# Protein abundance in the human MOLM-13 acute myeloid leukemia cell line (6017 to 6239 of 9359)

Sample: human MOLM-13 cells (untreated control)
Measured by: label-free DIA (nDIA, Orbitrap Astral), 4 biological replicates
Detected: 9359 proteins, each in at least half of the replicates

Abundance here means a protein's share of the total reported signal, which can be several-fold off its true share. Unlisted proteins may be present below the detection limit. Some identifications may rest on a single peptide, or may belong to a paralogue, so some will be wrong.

| Rank | Gene | Description | Abundance (ppm) | Seen in |
| --- | --- | --- | --- | --- |
| 6017 | IPO13 | Importin-13 | 11 | 4/4 |
| 6018 | MYC | Myc proto-oncogene protein | 11 | 4/4 |
| 6019 | YAF2 | YY1-associated factor 2 | 11 | 4/4 |
| 6020 | KBTBD8 | Kelch repeat and BTB domain-containing protein 8 | 11 | 4/4 |
| 6021 | EIF4EBP2 | Eukaryotic translation initiation factor 4E-binding protein 2 | 11 | 4/4 |
| 6022 | NPEPL1 | Probable aminopeptidase NPEPL1 | 11 | 4/4 |
| 6023 | CCNDBP1 | Cyclin-D1-binding protein 1 | 11 | 4/4 |
| 6024 | AP5S1 | AP-5 complex subunit sigma-1 | 11 | 4/4 |
| 6025 | TNS1 | Tensin-1 | 11 | 4/4 |
| 6026 | METTL15P1 | Putative methyltransferase-like protein 15P1 | 11 | 4/4 |
| 6027 | BRD9 | Bromodomain-containing protein 9 | 11 | 4/4 |
| 6028 | GPN2 | GPN-loop GTPase 2 | 11 | 4/4 |
| 6029 | CENPM | Centromere protein M | 11 | 4/4 |
| 6030 | SLC37A2 | Glucose-6-phosphate exchanger SLC37A2 | 11 | 4/4 |
| 6031 | GTPBP2 | GTP-binding protein 2 | 11 | 4/4 |
| 6032 | EBAG9 | Receptor-binding cancer antigen expressed on SiSo cells | 11 | 4/4 |
| 6033 | KANK1 | KN motif and ankyrin repeat domain-containing protein 1 | 11 | 4/4 |
| 6034 | FEZ2 | Fasciculation and elongation protein zeta-2 | 11 | 4/4 |
| 6035 | E2F4 | Transcription factor E2F4 | 11 | 4/4 |
| 6036 | HAUS2 | HAUS augmin-like complex subunit 2 | 11 | 4/4 |
| 6037 | COQ8B | Atypical kinase COQ8B, mitochondrial | 11 | 4/4 |
| 6038 | CLCN5 | H(+)/Cl(-) exchange transporter 5 | 11 | 4/4 |
| 6039 | MAD2L1BP | MAD2L1-binding protein | 11 | 4/4 |
| 6040 | TMEM101 | Transmembrane protein 101 | 11 | 4/4 |
| 6041 | RC3H1 | Roquin-1 | 11 | 4/4 |
| 6042 | TRMT61B | tRNA (adenine(58)-N(1))-methyltransferase, mitochondrial | 11 | 4/4 |
| 6043 | NEDD4L | E3 ubiquitin-protein ligase NEDD4-like | 11 | 4/4 |
| 6044 | PVR | Poliovirus receptor | 11 | 4/4 |
| 6045 | APOL2 | Apolipoprotein L2 | 11 | 4/4 |
| 6046 | KHDRBS3 | KH domain-containing, RNA-binding, signal transduction-associated protein 3 | 11 | 4/4 |
| 6047 | ARL14EP | ARL14 effector protein | 11 | 4/4 |
| 6048 | NFKBIE | NF-kappa-B inhibitor epsilon | 11 | 4/4 |
| 6049 | PARP10 | Protein mono-ADP-ribosyltransferase PARP10 | 11 | 4/4 |
| 6050 | NPRL3 | GATOR1 complex protein NPRL3 | 11 | 4/4 |
| 6051 | BRWD3 | Bromodomain and WD repeat-containing protein 3 | 11 | 4/4 |
| 6052 | CMIP | C-Maf-inducing protein | 11 | 4/4 |
| 6053 | SLC35F6 | Solute carrier family 35 member F6 | 11 | 4/4 |
| 6054 | DGKD | Diacylglycerol kinase delta | 11 | 4/4 |
| 6055 | ZDHHC17 | Palmitoyltransferase ZDHHC17 | 11 | 4/4 |
| 6056 | PIK3CA | Phosphatidylinositol 4,5-bisphosphate 3-kinase catalytic subunit alpha isoform | 11 | 4/4 |
| 6057 | TP53I11 | Tumor protein p53-inducible protein 11 | 11 | 4/4 |
| 6058 | HDAC4 | Histone deacetylase 4 | 11 | 4/4 |
| 6059 | TAF6L | TAF6-like RNA polymerase II p300/CBP-associated factor-associated factor 65 kDa subunit 6L | 11 | 4/4 |
| 6060 | MAN1A2 | Mannosyl-oligosaccharide 1,2-alpha-mannosidase IB | 11 | 4/4 |
| 6061 | MGMT | Methylated-DNA--protein-cysteine methyltransferase | 11 | 4/4 |
| 6062 | C1GALT1 | Glycoprotein-N-acetylgalactosamine 3-beta-galactosyltransferase 1 | 11 | 4/4 |
| 6063 | AGAP1 | Arf-GAP with GTPase, ANK repeat and PH domain-containing protein 1 | 11 | 4/4 |
| 6064 | ARNT | Aryl hydrocarbon receptor nuclear translocator | 11 | 4/4 |
| 6065 | WDR13 | WD repeat-containing protein 13 | 11 | 4/4 |
| 6066 | WRAP53 | Telomerase Cajal body protein 1 | 11 | 4/4 |
| 6067 | MMAA | Methylmalonic aciduria type A protein, mitochondrial | 11 | 4/4 |
| 6068 | SEC14L1 | SEC14-like protein 1 | 11 | 4/4 |
| 6069 | CCDC32 | Coiled-coil domain-containing protein 32 | 11 | 4/4 |
| 6070 | PMF1 | Polyamine-modulated factor 1 | 11 | 4/4 |
| 6071 | IFI27L2 | Interferon alpha-inducible protein 27-like protein 2 | 11 | 4/4 |
| 6072 | OSTM1 | Osteopetrosis-associated transmembrane protein 1 | 11 | 4/4 |
| 6073 | KRIT1 | Krev interaction trapped protein 1 | 11 | 4/4 |
| 6074 | KIF3B | Kinesin-like protein KIF3B | 11 | 4/4 |
| 6075 | STX17 | Syntaxin-17 | 11 | 4/4 |
| 6076 | ANKLE1 | Ankyrin repeat and LEM domain-containing protein 1 | 11 | 4/4 |
| 6077 | TADA3 | Transcriptional adapter 3 | 11 | 4/4 |
| 6078 | UPRT | Uracil phosphoribosyltransferase homolog | 11 | 4/4 |
| 6079 | IRF5 | Interferon regulatory factor 5 | 11 | 4/4 |
| 6080 | LEPROTL1 | Leptin receptor overlapping transcript-like 1 | 11 | 4/4 |
| 6081 | CEBPB | CCAAT/enhancer-binding protein beta | 11 | 4/4 |
| 6082 | TSPAN14 | Tetraspanin-14 | 11 | 4/4 |
| 6083 | AP4B1 | AP-4 complex subunit beta-1 | 11 | 4/4 |
| 6084 | MAPK12 | Mitogen-activated protein kinase 12 | 11 | 4/4 |
| 6085 | WDR62 | WD repeat-containing protein 62 | 11 | 4/4 |
| 6086 | PRMT6 | Protein arginine N-methyltransferase 6 | 11 | 4/4 |
| 6087 | CLN5 | Bis(monoacylglycero)phosphate synthase CLN5 | 11 | 4/4 |
| 6088 | GTF2H5 | General transcription factor IIH subunit 5 | 11 | 4/4 |
| 6089 | UNK | RING finger protein unkempt homolog | 11 | 4/4 |
| 6090 | SORL1 | Sortilin-related receptor | 11 | 4/4 |
| 6091 | MITD1 | MIT domain-containing protein 1 | 11 | 4/4 |
| 6092 | CHPF | Chondroitin sulfate synthase 2 | 11 | 4/4 |
| 6093 | TAPT1 | Transmembrane anterior posterior transformation protein 1 homolog | 11 | 4/4 |
| 6094 | MRTFA | Myocardin-related transcription factor A | 11 | 4/4 |
| 6095 | WDR7 | WD repeat-containing protein 7 | 11 | 4/4 |
| 6096 | PIAS1 | E3 SUMO-protein ligase PIAS1 | 11 | 4/4 |
| 6097 | FZD2 | Frizzled-2 | 11 | 4/4 |
| 6098 | TCP11L1 | T-complex protein 11-like protein 1 | 10 | 4/4 |
| 6099 | PCBD2 | Pterin-4-alpha-carbinolamine dehydratase 2 | 10 | 4/4 |
| 6100 | TLE4 | Transducin-like enhancer protein 4 | 10 | 4/4 |
| 6101 | POLR3G | DNA-directed RNA polymerase III subunit RPC7 | 10 | 4/4 |
| 6102 | RIC1 | Guanine nucleotide exchange factor subunit RIC1 | 10 | 4/4 |
| 6103 | ULK3 | Serine/threonine-protein kinase ULK3 | 10 | 4/4 |
| 6104 | SIRT1 | NAD-dependent protein deacetylase sirtuin-1 | 10 | 4/4 |
| 6105 | CCNL1 | Cyclin-L1 | 10 | 4/4 |
| 6106 | NF2 | Merlin | 10 | 4/4 |
| 6107 | PYGO2 | Pygopus homolog 2 | 10 | 4/4 |
| 6108 | CRADD | Death domain-containing protein CRADD | 10 | 4/4 |
| 6109 | ITGA7 | Integrin alpha-7 | 10 | 4/4 |
| 6110 | ZGPAT | Zinc finger CCCH-type with G patch domain-containing protein | 10 | 4/4 |
| 6111 | RNASEH1 | Ribonuclease H1 | 10 | 4/4 |
| 6112 | RBM47 | RNA-binding protein 47 | 10 | 4/4 |
| 6113 | TRDMT1 | tRNA (cytosine(38)-C(5))-methyltransferase | 10 | 4/4 |
| 6114 | CCNY | Cyclin-Y | 10 | 4/4 |
| 6115 | GRK6 | G protein-coupled receptor kinase 6 | 10 | 4/4 |
| 6116 | GID4 | Glucose-induced degradation protein 4 homolog | 10 | 4/4 |
| 6117 | ANO10 | Anoctamin-10 | 10 | 4/4 |
| 6118 | CENPQ | Centromere protein Q | 10 | 4/4 |
| 6119 | DEPTOR | DEP domain-containing mTOR-interacting protein | 10 | 4/4 |
| 6120 | RAD54B | DNA repair and recombination protein RAD54B | 10 | 4/4 |
| 6121 | TIMP1 | Metalloproteinase inhibitor 1 | 10 | 4/4 |
| 6122 | TSC1 | Hamartin | 10 | 4/4 |
| 6123 | MZT1 | Mitotic-spindle organizing protein 1 | 10 | 4/4 |
| 6124 | SMG7 | Nonsense-mediated mRNA decay factor SMG7 | 10 | 4/4 |
| 6125 | YBEY | Endoribonuclease YbeY | 10 | 4/4 |
| 6126 | EMILIN1 | EMILIN-1 | 10 | 4/4 |
| 6127 | FUT7 | Alpha-(1,3)-fucosyltransferase 7 | 10 | 4/4 |
| 6128 | FGFR3 | Fibroblast growth factor receptor 3 | 10 | 4/4 |
| 6129 | HYCC1 | Hyccin | 10 | 4/4 |
| 6130 | SLC27A3 | Long-chain fatty acid transport protein 3 | 10 | 4/4 |
| 6131 | PRR14 | Proline-rich protein 14 | 10 | 4/4 |
| 6132 | SEMA4C | Semaphorin-4C | 10 | 4/4 |
| 6133 | SIAE | Sialate O-acetylesterase | 10 | 4/4 |
| 6134 | BCL11A | BCL11 transcription factor A | 10 | 4/4 |
| 6135 | PNRC1 | Proline-rich nuclear receptor coactivator 1 | 10 | 4/4 |
| 6136 | ZNF106 | Zinc finger protein 106 | 10 | 4/4 |
| 6137 | CLK2 | Dual specificity protein kinase CLK2 | 10 | 4/4 |
| 6138 | ERVK3-1 | Endogenous retrovirus group K3 member 1 | 10 | 4/4 |
| 6139 | TAF3 | Transcription initiation factor TFIID subunit 3 | 10 | 4/4 |
| 6140 | ESCO2 | N-acetyltransferase ESCO2 | 10 | 4/4 |
| 6141 | SKAP2 | Src kinase-associated phosphoprotein 2 | 10 | 4/4 |
| 6142 | MFSD5 | Molybdate-anion transporter | 10 | 4/4 |
| 6143 | PPP1R35 | Protein phosphatase 1 regulatory subunit 35 | 10 | 4/4 |
| 6144 | MAP4K1 | Mitogen-activated protein kinase kinase kinase kinase 1 | 10 | 4/4 |
| 6145 | MAST3 | Microtubule-associated serine/threonine-protein kinase 3 | 10 | 4/4 |
| 6146 | ARHGAP27 | Rho GTPase-activating protein 27 | 10 | 4/4 |
| 6147 | MTMR12 | Myotubularin-related protein 12 | 10 | 4/4 |
| 6148 | MS4A3 | Membrane-spanning 4-domains subfamily A member 3 | 10 | 4/4 |
| 6149 | AMBRA1 | Activating molecule in BECN1-regulated autophagy protein 1 | 10 | 4/4 |
| 6150 | B3GLCT | Beta-1,3-glucosyltransferase | 10 | 4/4 |
| 6151 | POMGNT2 | Protein O-linked-mannose beta-1,4-N-acetylglucosaminyltransferase 2 | 10 | 4/4 |
| 6152 | SIGIRR | Single Ig IL-1-related receptor | 10 | 4/4 |
| 6153 | BIN3 | Bridging integrator 3 | 10 | 4/4 |
| 6154 | ABCC11 | ATP-binding cassette sub-family C member 11 | 10 | 4/4 |
| 6155 | NAA30 | N-alpha-acetyltransferase 30 | 10 | 4/4 |
| 6156 | SMIM12 | Small integral membrane protein 12 | 10 | 4/4 |
| 6157 | ANTXR2 | Anthrax toxin receptor 2 | 10 | 4/4 |
| 6158 | IBTK | Inhibitor of Bruton tyrosine kinase | 10 | 4/4 |
| 6159 | DYRK1B | Dual specificity tyrosine-phosphorylation-regulated kinase 1B | 10 | 4/4 |
| 6160 | ZNF574 | Zinc finger protein 574 | 10 | 4/4 |
| 6161 | CDC7 | Cell division cycle 7-related protein kinase | 10 | 4/4 |
| 6162 | NUFIP1 | FMR1-interacting protein NUFIP1 | 10 | 4/4 |
| 6163 | TRPM2 | Transient receptor potential cation channel subfamily M member 2 | 10 | 4/4 |
| 6164 | HPS3 | BLOC-2 complex member HPS3 | 10 | 4/4 |
| 6165 | CEP350 | Centrosome-associated protein 350 | 10 | 4/4 |
| 6166 | POLK | DNA polymerase kappa | 10 | 4/4 |
| 6167 | CDC42BPB | Serine/threonine-protein kinase MRCK beta | 10 | 4/4 |
| 6168 | LIN9 | Protein lin-9 homolog | 10 | 4/4 |
| 6169 | HELZ2 | 3'-5' exoribonuclease HELZ2 | 10 | 4/4 |
| 6170 | C19orf53 | Leydig cell tumor 10 kDa protein homolog | 10 | 4/4 |
| 6171 | LAPTM5 | Lysosomal-associated transmembrane protein 5 | 10 | 4/4 |
| 6172 | LPGAT1 | Acyl-CoA:lysophosphatidylglycerol acyltransferase 1 | 10 | 4/4 |
| 6173 | TUSC3 | Dolichyl-diphosphooligosaccharide--protein glycosyltransferase subunit TUSC3 | 10 | 4/4 |
| 6174 | DDHD2 | Triacylglycerol hydrolase DDHD2 | 10 | 4/4 |
| 6175 | TMEM184C | Transmembrane protein 184C | 10 | 4/4 |
| 6176 | ESS2 | Splicing factor ESS-2 homolog | 10 | 4/4 |
| 6177 | POLR2J | DNA-directed RNA polymerase II subunit RPB11-a | 10 | 4/4 |
| 6178 | STX19 | Syntaxin-19 | 10 | 4/4 |
| 6179 | MAPKBP1 | Mitogen-activated protein kinase-binding protein 1 | 10 | 4/4 |
| 6180 | TEAD3 | Transcriptional enhancer factor TEF-5 | 10 | 4/4 |
| 6181 | TANK | TRAF family member-associated NF-kappa-B activator | 10 | 4/4 |
| 6182 | HDAC5 | Histone deacetylase 5 | 10 | 4/4 |
| 6183 | DIP2C | Disco-interacting protein 2 homolog C | 10 | 4/4 |
| 6184 | TMEM63A | Mechanosensitive cation channel TMEM63A | 10 | 4/4 |
| 6185 | HLCS | Biotin--protein ligase | 10 | 4/4 |
| 6186 | ILRUN | Protein ILRUN | 10 | 4/4 |
| 6187 | TMEM128 | Transmembrane protein 128 | 10 | 4/4 |
| 6188 | CCDC88C | Protein Daple | 10 | 4/4 |
| 6189 | MAP4K2 | Mitogen-activated protein kinase kinase kinase kinase 2 | 10 | 4/4 |
| 6190 | PDE4DIP | Myomegalin | 10 | 4/4 |
| 6191 | CNPY4 | Protein canopy homolog 4 | 10 | 4/4 |
| 6192 | RBL1 | Retinoblastoma-like protein 1 | 10 | 4/4 |
| 6193 | SDSL | Serine dehydratase-like | 10 | 4/4 |
| 6194 | FLCN | Folliculin | 10 | 4/4 |
| 6195 | SLFN13 | Schlafen family member 13 | 10 | 4/4 |
| 6196 | GGT1 | Glutathione hydrolase 1 proenzyme | 10 | 4/4 |
| 6197 | DCLRE1B | 5' exonuclease Apollo | 10 | 4/4 |
| 6198 | ACTR6 | Actin-related protein 6 | 10 | 4/4 |
| 6199 | NEMP1 | Nuclear envelope integral membrane protein 1 | 10 | 4/4 |
| 6200 | SUPT7L | STAGA complex 65 subunit gamma | 10 | 4/4 |
| 6201 | GABPB1 | GA-binding protein subunit beta-1 | 10 | 4/4 |
| 6202 | NFATC3 | Nuclear factor of activated T-cells, cytoplasmic 3 | 10 | 4/4 |
| 6203 | KLC3 | Kinesin light chain 3 | 10 | 4/4 |
| 6204 | SLC35B3 | Adenosine 3'-phospho 5'-phosphosulfate transporter 2 | 10 | 4/4 |
| 6205 | TRAPPC9 | Trafficking protein particle complex subunit 9 | 10 | 4/4 |
| 6206 | UPF3A | Regulator of nonsense transcripts 3A | 10 | 4/4 |
| 6207 | RIOK3 | Serine/threonine-protein kinase RIO3 | 10 | 4/4 |
| 6208 | CHMP2B | Charged multivesicular body protein 2b | 10 | 4/4 |
| 6209 | BRPF3 | Bromodomain and PHD finger-containing protein 3 | 10 | 4/4 |
| 6210 | INPP4A | Inositol polyphosphate-4-phosphatase type I A | 10 | 4/4 |
| 6211 | ATG2A | Autophagy-related protein 2 homolog A | 10 | 4/4 |
| 6212 | FCGRT | IgG receptor FcRn large subunit p51 | 10 | 4/4 |
| 6213 | RCN3 | Reticulocalbin-3 | 10 | 4/4 |
| 6214 | ARID4B | AT-rich interactive domain-containing protein 4B | 10 | 4/4 |
| 6215 | ANKRD13D | Ankyrin repeat domain-containing protein 13D | 10 | 4/4 |
| 6216 | HIP1R | Huntingtin-interacting protein 1-related protein | 10 | 4/4 |
| 6217 | KHNYN | Protein KHNYN | 10 | 4/4 |
| 6218 | NRROS | Transforming growth factor beta activator LRRC33 | 10 | 4/4 |
| 6219 | MED9 | Mediator of RNA polymerase II transcription subunit 9 | 10 | 4/4 |
| 6220 | ARID3B | AT-rich interactive domain-containing protein 3B | 10 | 4/4 |
| 6221 | FAM98C | Protein FAM98C | 10 | 4/4 |
| 6222 | MAN2A2 | Alpha-mannosidase 2x | 10 | 4/4 |
| 6223 | TCEANC2 | Transcription elongation factor A N-terminal and central domain-containing protein 2 | 10 | 4/4 |
| 6224 | TRMU | Mitochondrial tRNA-specific 2-thiouridylase 1 | 9.9 | 4/4 |
| 6225 | ZBED1 | E3 SUMO-protein ligase ZBED1 | 9.9 | 4/4 |
| 6226 | GAS2L1 | GAS2-like protein 1 | 9.9 | 3/4 |
| 6227 | PTPN22 | Tyrosine-protein phosphatase non-receptor type 22 | 9.9 | 4/4 |
| 6228 | TCTN3 | Tectonic-3 | 9.9 | 4/4 |
| 6229 | DUSP22 | Dual specificity protein phosphatase 22 | 9.9 | 4/4 |
| 6230 | UIMC1 | BRCA1-A complex subunit RAP80 | 9.9 | 4/4 |
| 6231 | SH3BP2 | SH3 domain-binding protein 2 | 9.9 | 4/4 |
| 6232 | PEX6 | Peroxisomal ATPase PEX6 | 9.9 | 4/4 |
| 6233 | AMD1 | S-adenosylmethionine decarboxylase proenzyme | 9.9 | 4/4 |
| 6234 | RHBDF2 | Inactive rhomboid protein 2 | 9.9 | 4/4 |
| 6235 | SLC20A2 | Sodium-dependent phosphate transporter 2 | 9.9 | 4/4 |
| 6236 | MAP3K1 | Mitogen-activated protein kinase kinase kinase 1 | 9.9 | 4/4 |
| 6237 | MID1IP1 | Mid1-interacting protein 1 | 9.9 | 4/4 |
| 6238 | LENG9 | Leukocyte receptor cluster member 9 | 9.9 | 4/4 |
| 6239 | HOXA10 | Homeobox protein Hox-A10 | 9.9 | 4/4 |